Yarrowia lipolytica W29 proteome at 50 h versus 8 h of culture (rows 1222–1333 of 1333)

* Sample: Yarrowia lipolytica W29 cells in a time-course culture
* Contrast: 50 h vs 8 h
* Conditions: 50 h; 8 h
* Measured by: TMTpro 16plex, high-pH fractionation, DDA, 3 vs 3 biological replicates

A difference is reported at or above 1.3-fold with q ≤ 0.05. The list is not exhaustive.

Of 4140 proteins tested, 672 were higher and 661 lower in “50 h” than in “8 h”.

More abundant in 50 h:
Id	Protein name	Factor	Replicates agreeing	q
YALI_ATCC20460_E009390.1	Note:Similar to RPD3 Histone deacetylase RPD3 (Saccharomyces cerevisiae (strain ATCC 204508 / S288c))	1.4x	3/3	0.05
YALI_ATCC20460_F003970.1	Note:Similar to SAP3 Secreted aspartic protease 3 (Candida albicans (strain SC5314 / ATCC MYA-2876))	1.4x	3/3	0.04
EAF3	Note:Similar to EAF3 Chromatin modification-related protein EAF3 (Yarrowia lipolytica (strain CLIB 122 / E 150))	1.4x	3/3	0.03
YALI_ATCC20460_E011370.1	Note:Similar to HSP104 Heat shock protein 104 (Saccharomyces cerevisiae (strain ATCC 204508 / S288c))	1.4x	3/3	0.02
YALI_ATCC20460_A006790.1	Note:Similar to MOG1 Nuclear import protein MOG1 (Saccharomyces cerevisiae (strain ATCC 204508 / S288c))	1.4x	3/3	0.02
YALI_ATCC20460_D009530.1	Note:Similar to GOS1 Golgi SNAP receptor complex member 1 (Saccharomyces cerevisiae (strain ATCC 204508 / S288c))	1.4x	3/3	0.04
YALI_ATCC20460_A005750.1	Note:Similar to SKY1 Serine/threonine-protein kinase SKY1 (Saccharomyces cerevisiae (strain ATCC 204508 / S288c))	1.4x	3/3	0.02
YALI_ATCC20460_C000210.1	Note:Protein of unknown function	1.4x	3/3	0.04
YALI_ATCC20460_B003750.1	Note:Protein of unknown function	1.4x	3/3	0.05
YALI_ATCC20460_E013470.1	Note:Similar to SIL1 Nucleotide exchange factor SIL1 (Yarrowia lipolytica (strain CLIB 122 / E 150))	1.4x	3/3	0.02
YALI_ATCC20460_E007220.1	Note:Similar to FBP26 Fructose-2,6-bisphosphatase (Saccharomyces cerevisiae (strain ATCC 204508 / S288c))	1.4x	3/3	0.03
YALI_ATCC20460_F007140.1	Note:Protein of unknown function	1.4x	3/3	0.04
YALI_ATCC20460_F009380.1	Note:Similar to SKG3 Protein SKG3 (Saccharomyces cerevisiae (strain ATCC 204508 / S288c))	1.4x	3/3	0.02
YALI_ATCC20460_C004860.1	Note:Similar to nca2 Nuclear control of ATPase protein 2 (Schizosaccharomyces pombe (strain 972 / ATCC 24843))	1.4x	3/3	0.02
YALI_ATCC20460_F005590.1	Note:Similar to RQC2 Ribosome quality control complex subunit 2 (Saccharomyces cerevisiae (strain ATCC 204508 / S288c))	1.4x	3/3	0.02
YALI_ATCC20460_E005920.1	Note:Similar to YBT1 ATP-dependent bile acid permease (Saccharomyces cerevisiae (strain ATCC 204508 / S288c))	1.4x	3/3	0.04
YALI_ATCC20460_A004900.1	Note:Similar to YSP2 Membrane-anchored lipid-binding protein YSP2 (Saccharomyces cerevisiae (strain ATCC 204508 / S288c))	1.4x	3/3	0.02
YALI_ATCC20460_F007040.1	Note:Similar to SWH1 Oxysterol-binding protein homolog 1 (Saccharomyces cerevisiae (strain ATCC 204508 / S288c))	1.4x	3/3	0.02
YALI_ATCC20460_F006450.1	Note:Similar to ZRT101 Zinc-regulated transporter 1 (Candida albicans (strain SC5314 / ATCC MYA-2876))	1.4x	3/3	0.02
YALI_ATCC20460_E011480.1	Note:Similar to SPAC3H8.02 CRAL-TRIO domain-containing protein C3H8.02 (Schizosaccharomyces pombe (strain 972 / ATCC 24843))	1.4x	3/3	0.02
YALI_ATCC20460_D008590.1	Note:Similar to YLR345W Putative 6-phosphofructo-2-kinase/fructose-2,6-bisphosphatase YLR345W (Saccharomyces cerevisiae (strain ATCC 204508 / S288c))	1.4x	3/3	0.03
YALI_ATCC20460_E014360.1	Note:Similar to SPCC550.07 Putative amidase C550.07 (Schizosaccharomyces pombe (strain 972 / ATCC 24843))	1.4x	3/3	0.02
YALI_ATCC20460_B009420.1	Note:Similar to CIMG_00151 Putative 4-hydroxy-2-oxoglutarate aldolase, mitochondrial (Coccidioides immitis (strain RS))	1.4x	3/3	0.02
YALI_ATCC20460_F007780.1	Note:Similar to KHD4 K homology domain-containing protein 4 (Mycosarcoma maydis)	1.4x	3/3	0.03
YALI_ATCC20460_F001720.1	Note:Protein of unknown function	1.4x	3/3	0.03
ATP20	Note:Similar to ATP20 ATP synthase subunit g, mitochondrial (Yarrowia lipolytica (strain CLIB 122 / E 150))	1.4x	3/3	0.03
YALI_ATCC20460_F003100.1	Note:Similar to TOR2 Serine/threonine-protein kinase TOR2 (Saccharomyces cerevisiae (strain ATCC 204508 / S288c))	1.4x	3/3	0.03
YALI_ATCC20460_A001630.1	Note:Similar to SPBC646.07c Putative enoyl reductase C646.07c (Schizosaccharomyces pombe (strain 972 / ATCC 24843))	1.4x	3/3	0.02
YALI_ATCC20460_E009260.1	Note:Similar to gsdA Glucose-6-phosphate 1-dehydrogenase (Emericella nidulans (strain FGSC A4 / ATCC 38163 / CBS 112.46 / NRRL 194 / M139))	1.4x	3/3	0.02
YALI_ATCC20460_E010310.1	Note:Protein of unknown function	1.4x	3/3	0.04
YALI_ATCC20460_F008250.1	Note:Similar to YPT7 Ypt/Rab-type GTPase ypt7 (Pyricularia oryzae (strain 70-15 / ATCC MYA-4617 / FGSC 8958))	1.4x	3/3	0.02
YALI_ATCC20460_A000820.1	Note:Similar to OSH6 Oxysterol-binding protein homolog 6 (Saccharomyces cerevisiae (strain ATCC 204508 / S288c))	1.4x	3/3	0.03
YALI_ATCC20460_C007980.1	Note:Similar to gyg-1 Glycogenin-1 (Caenorhabditis elegans)	1.4x	3/3	0.04
YALI_ATCC20460_B009440.1	Note:Similar to YALI0B23122g NAD(P)H-hydrate epimerase (Yarrowia lipolytica (strain CLIB 122 / E 150))	1.4x	3/3	0.03
YALI_ATCC20460_D009280.1	Note:Similar to kin1 Protein kinase kin1 (Schizosaccharomyces pombe (strain 972 / ATCC 24843))	1.3x	3/3	0.02
YALI_ATCC20460_E003250.1	Note:Similar to SPAPB24D3.06c UPF0613 protein PB24D3.06c (Schizosaccharomyces pombe (strain 972 / ATCC 24843))	1.3x	3/3	0.04
YALI_ATCC20460_B004580.1	Note:Protein of unknown function	1.3x	3/3	0.05
YALI_ATCC20460_F012530.1	Note:Protein of unknown function	1.3x	3/3	0.05
YALI_ATCC20460_C001580.1	Note:Protein of unknown function	1.3x	3/3	0.04
YALI_ATCC20460_F007900.1	Note:Similar to rlmA MADS-box transcription factor rlmA (Aspergillus fumigatus (strain CBS 144.89 / FGSC A1163 / CEA10))	1.3x	3/3	0.04
YALI_ATCC20460_F011940.1	Note:Similar to rpn3 Probable 26S proteasome regulatory subunit rpn3 (Schizosaccharomyces pombe (strain 972 / ATCC 24843))	1.3x	3/3	0.04
YALI_ATCC20460_D003380.1	Note:Similar to ACT1 Actin (Yarrowia lipolytica (strain CLIB 122 / E 150))	1.3x	3/3	0.02
ATP19	Note:Similar to ATP19 ATP synthase subunit K, mitochondrial (Yarrowia lipolytica (strain CLIB 122 / E 150))	1.3x	3/3	0.04
ISN1	Note:Similar to ISN1 IMP-specific 5'-nucleotidase 1 (Yarrowia lipolytica (strain CLIB 122 / E 150))	1.3x	3/3	0.05
PDH1	Note:Similar to PDH1 2-methylcitrate dehydratase, mitochondrial (Yarrowia lipolytica (strain CLIB 122 / E 150))	1.3x	3/3	0.05
YALI_ATCC20460_B008810.1	Note:Similar to MRS3 Mitochondrial RNA-splicing protein MRS3 (Saccharomyces cerevisiae (strain ATCC 204508 / S288c))	1.3x	3/3	0.04
YALI_ATCC20460_D004800.1	Note:Similar to GRP2 Putative NADPH-dependent methylglyoxal reductase GRP2 (Candida albicans (strain SC5314 / ATCC MYA-2876))	1.3x	3/3	0.04
YALI_ATCC20460_F012290.1	Note:Similar to fc-sdr Short-chain dehydrogenase/reductase (Phomopsis amygdali)	1.3x	3/3	0.03
YALI_ATCC20460_F010580.1	Note:Similar to cti6 Putative histone deacetylase complex subunit cti6 (Schizosaccharomyces pombe (strain 972 / ATCC 24843))	1.3x	3/3	0.05
YALI_ATCC20460_C004400.1	Note:Protein of unknown function	1.3x	3/3	0.04
YALI_ATCC20460_C003560.1	Note:Similar to BET3 Trafficking protein particle complex subunit BET3 (Saccharomyces cerevisiae (strain ATCC 204508 / S288c))	1.3x	3/3	0.05
YALI_ATCC20460_B002240.1	Note:Similar to TDA3 Putative oxidoreductase TDA3 (Saccharomyces cerevisiae (strain ATCC 204508 / S288c))	1.3x	3/3	0.03
YALI_ATCC20460_F009300.1	Note:Similar to SPF1 Endoplasmic reticulum transmembrane helix translocase (Saccharomyces cerevisiae (strain ATCC 204508 / S288c))	1.3x	3/3	0.03
YALI_ATCC20460_E002640.1	Note:Similar to PMT4 Dolichyl-phosphate-mannose--protein mannosyltransferase 4 (Candida albicans (strain SC5314 / ATCC MYA-2876))	1.3x	3/3	0.04
YALI_ATCC20460_F003560.1	Note:Similar to PRX1 Peroxiredoxin PRX1, mitochondrial (Saccharomyces cerevisiae (strain ATCC 204508 / S288c))	1.3x	3/3	0.02
NSA2	Note:Similar to NSA2 Ribosome biogenesis protein NSA2 (Yarrowia lipolytica (strain CLIB 122 / E 150))	1.3x	3/3	0.04
YALI_ATCC20460_E012080.1	Note:Similar to AGM1 Phosphoacetylglucosamine mutase (Candida albicans)	1.3x	3/3	0.03
YALI_ATCC20460_F004170.1	Note:Similar to CAB5 Dephospho-CoA kinase CAB5 (Saccharomyces cerevisiae (strain ATCC 204508 / S288c))	1.3x	3/3	0.04
YALI_ATCC20460_C008900.1	Note:Similar to PMT2 Dolichyl-phosphate-mannose--protein mannosyltransferase 2 (Candida albicans (strain SC5314 / ATCC MYA-2876))	1.3x	3/3	0.04
YALI_ATCC20460_B002880.1	Note:Similar to ssn6 General transcriptional corepressor ssn6 (Schizosaccharomyces pombe (strain 972 / ATCC 24843))	1.3x	3/3	0.04
YALI_ATCC20460_A005010.1	Note:Similar to tho2 THO complex subunit 2 (Schizosaccharomyces pombe (strain 972 / ATCC 24843))	1.3x	3/3	0.04

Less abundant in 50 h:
Id	Protein	Factor	Replicates agreeing	q
YALI_ATCC20460_D010120.1	Note:Similar to nuo-12 Acyl carrier protein, mitochondrial (Neurospora crassa (strain ATCC 24698 / 74-OR23-1A / CBS 708.71 / DSM 1257 / FGSC 987))	1.4x	3/3	0.03
nuam		1.4x	3/3	0.02
YALI_ATCC20460_F011890.1	Note:Similar to AVL9 Late secretory pathway protein AVL9 (Saccharomyces cerevisiae (strain ATCC 204508 / S288c))	1.4x	3/3	0.03
YALI_ATCC20460_E009410.1	Note:Similar to FRS1 Phenylalanine--tRNA ligase beta subunit (Candida albicans)	1.4x	3/3	0.02
YALI_ATCC20460_E005430.1	Note:Similar to YALI0E13057g Arginine biosynthesis bifunctional protein ArgJ, mitochondrial (Yarrowia lipolytica (strain CLIB 122 / E 150))	1.4x	3/3	0.02
DBP5	Note:Similar to DBP5 ATP-dependent RNA helicase DBP5 (Yarrowia lipolytica (strain CLIB 122 / E 150))	1.4x	3/3	0.03
YALI_ATCC20460_E006160.1	Note:Similar to ACO2 Homocitrate dehydratase, mitochondrial (Saccharomyces cerevisiae (strain ATCC 204508 / S288c))	1.4x	3/3	0.04
YALI_ATCC20460_F013020.1	Note:Protein of unknown function	1.4x	3/3	0.03
YALI_ATCC20460_E013660.1	Note:Similar to SPE3 Spermidine synthase SPE3 (Saccharomyces cerevisiae (strain ATCC 204508 / S288c))	1.4x	3/3	0.03
YALI_ATCC20460_E004580.1	Note:Protein of unknown function	1.4x	3/3	0.04
YALI_ATCC20460_F001250.1	Note:Similar to GCV1 Aminomethyltransferase, mitochondrial (Saccharomyces cerevisiae (strain ATCC 204508 / S288c))	1.4x	3/3	0.02
YALI_ATCC20460_D005460.1	Note:Similar to PMM1 Phosphomannomutase (Candida albicans (strain SC5314 / ATCC MYA-2876))	1.4x	3/3	0.02
YALI_ATCC20460_E006570.1	Note:Protein of unknown function	1.4x	3/3	0.03
YALI_ATCC20460_F009880.1	Note:Similar to ADO1 Adenosine kinase (Saccharomyces cerevisiae (strain ATCC 204508 / S288c))	1.4x	3/3	0.03
YALI_ATCC20460_C008930.1	Note:Similar to ILV3 Dihydroxy-acid dehydratase, mitochondrial (Saccharomyces cerevisiae (strain ATCC 204508 / S288c))	1.4x	3/3	0.03
YALI_ATCC20460_C000400.1	Note:Similar to HEL2 E3 ubiquitin-protein ligase HEL2 (Saccharomyces cerevisiae (strain ATCC 204508 / S288c))	1.3x	3/3	0.04
YALI_ATCC20460_F012440.1	Note:Similar to SPAC1805.16c Putative purine nucleoside phosphorylase (Schizosaccharomyces pombe (strain 972 / ATCC 24843))	1.3x	3/3	0.02
YALI_ATCC20460_A001200.1	Note:Similar to NOP4 Nucleolar protein 4 (Saccharomyces cerevisiae (strain ATCC 204508 / S288c))	1.3x	3/3	0.03
YALI_ATCC20460_D004150.1	Note:Similar to MRPL23 Large ribosomal subunit protein uL13m (Saccharomyces cerevisiae (strain ATCC 204508 / S288c))	1.3x	3/3	0.04
YALI_ATCC20460_E007250.1	Note:Protein of unknown function	1.3x	3/3	0.03
RRF1	Note:Similar to RRF1 Ribosome-recycling factor, mitochondrial (Yarrowia lipolytica (strain CLIB 122 / E 150))	1.3x	3/3	0.03
YALI_ATCC20460_E004530.1	Note:Protein of unknown function	1.3x	3/3	0.03
CLA4	Note:Similar to CLA4 Serine/threonine-protein kinase CLA4 (Eremothecium gossypii (strain ATCC 10895 / CBS 109.51 / FGSC 9923 / NRRL Y-1056))	1.3x	3/3	0.04
YALI_ATCC20460_A002900.1	Note:Similar to btb1 BTB/POZ domain-containing protein 1 (Schizosaccharomyces pombe (strain 972 / ATCC 24843))	1.3x	3/3	0.04
YALI_ATCC20460_A006620.1	Note:Similar to nup44 Nucleoporin nup44 (Schizosaccharomyces pombe (strain 972 / ATCC 24843))	1.3x	3/3	0.03
YALI_ATCC20460_C008790.1	Note:Similar to XRN1 5'-3' exoribonuclease 1 (Saccharomyces cerevisiae (strain ATCC 204508 / S288c))	1.3x	3/3	0.04
SEC31	Note:Similar to SEC31 Protein transport protein SEC31 (Yarrowia lipolytica (strain CLIB 122 / E 150))	1.3x	3/3	0.02
YALI_ATCC20460_F011980.1	Note:Similar to kapA Importin subunit alpha (Penicillium rubens (strain ATCC 28089 / DSM 1075 / NRRL 1951 / Wisconsin 54-1255))	1.3x	3/3	0.02
YALI_ATCC20460_A002400.1	Note:Similar to HER1 HMG2-induced ER-remodeling protein 1 (Saccharomyces cerevisiae (strain ATCC 204508 / S288c))	1.3x	3/3	0.05
YALI_ATCC20460_F000690.1	Note:Similar to CIMG_07932 Putative ribose 5-phosphate isomerase (Coccidioides immitis (strain RS))	1.3x	3/3	0.03
YALI_ATCC20460_F012650.1	Note:Similar to tropI Hydrolase tropI (Talaromyces stipitatus (strain ATCC 10500 / CBS 375.48 / QM 6759 / NRRL 1006))	1.3x	3/3	0.02
YALI_ATCC20460_D004620.1	Note:Similar to CCT8 T-complex protein 1 subunit theta (Saccharomyces cerevisiae (strain ATCC 204508 / S288c))	1.3x	3/3	0.03
YALI_ATCC20460_A000120.1	Note:Similar to EFT1 Elongation factor 2 (Komagataella pastoris)	1.3x	3/3	0.03
YALI_ATCC20460_D006940.1	Note:Similar to RPT6 26S proteasome regulatory subunit 8 homolog (Saccharomyces cerevisiae (strain ATCC 204508 / S288c))	1.3x	3/3	0.02
YALI_ATCC20460_D002280.1	Note:Similar to RPS22A Small ribosomal subunit protein uS8A (Candida albicans (strain SC5314 / ATCC MYA-2876))	1.3x	3/3	0.03
YALI_ATCC20460_B002720.1	Note:Similar to gar1 D-galacturonate reductase (Hypocrea jecorina)	1.3x	3/3	0.02
YALI_ATCC20460_C001410.1	Note:Similar to GLN4 Glutamine--tRNA ligase (Saccharomyces cerevisiae (strain ATCC 204508 / S288c))	1.3x	3/3	0.03
RPL24	Note:Similar to RPL24 Large ribosomal subunit protein eL24 (Yarrowia lipolytica (strain CLIB 122 / E 150))	1.3x	3/3	0.04
YALI_ATCC20460_B006040.1	Note:Similar to HNT1 Adenosine 5'-monophosphoramidase HNT1 (Candida albicans (strain SC5314 / ATCC MYA-2876))	1.3x	3/3	0.04
YALI_ATCC20460_F012390.1	Note:Similar to ADE6 Phosphoribosylformylglycinamidine synthase (Saccharomyces cerevisiae (strain ATCC 204508 / S288c))	1.3x	3/3	0.03
YALI_ATCC20460_E011700.1	Note:Similar to SPAC6B12.04c Uncharacterized aminotransferase C6B12.04c (Schizosaccharomyces pombe (strain 972 / ATCC 24843))	1.3x	3/3	0.03
YALI_ATCC20460_F003700.1	Note:Similar to rps-5 Small ribosomal subunit protein uS7 (Neurospora crassa (strain ATCC 24698 / 74-OR23-1A / CBS 708.71 / DSM 1257 / FGSC 987))	1.3x	3/3	0.03
YALI_ATCC20460_B009350.1	Note:Similar to FAP7 Adenylate kinase isoenzyme 6 homolog FAP7 (Saccharomyces cerevisiae (strain ATCC 204508 / S288c))	1.3x	3/3	0.03
YALI_ATCC20460_A002230.1	Note:Similar to RDI1 Rho GDP-dissociation inhibitor (Saccharomyces cerevisiae (strain ATCC 204508 / S288c))	1.3x	3/3	0.03
YALI_ATCC20460_A000510.1	Note:Similar to nuo14.8 NADH-ubiquinone oxidoreductase 14.8 kDa subunit (Neurospora crassa (strain ATCC 24698 / 74-OR23-1A / CBS 708.71 / DSM 1257 / FGSC 987))	1.3x	3/3	0.03
LIA1	Note:Similar to LIA1 Deoxyhypusine hydroxylase (Yarrowia lipolytica (strain CLIB 122 / E 150))	1.3x	3/3	0.04
YALI_ATCC20460_E003840.1	Note:Similar to RNA15 mRNA 3'-end-processing protein RNA15 (Saccharomyces cerevisiae (strain ATCC 204508 / S288c))	1.3x	3/3	0.04
YALI_ATCC20460_E001410.1	Note:Similar to UAP1 UDP-N-acetylglucosamine pyrophosphorylase (Candida albicans)	1.3x	3/3	0.04
YALI_ATCC20460_A006530.1	Note:Similar to cdc31 Cell division control protein 31 (Schizosaccharomyces pombe (strain 972 / ATCC 24843))	1.3x	3/3	0.04
YALI_ATCC20460_B002840.1	Note:Similar to LEU4 2-isopropylmalate synthase (Saccharomyces cerevisiae (strain ATCC 204508 / S288c))	1.3x	3/3	0.03
LIP3	Note:Similar to LIP3 Lipase 3 (Yarrowia lipolytica (strain CLIB 122 / E 150))	1.3x	3/3	0.05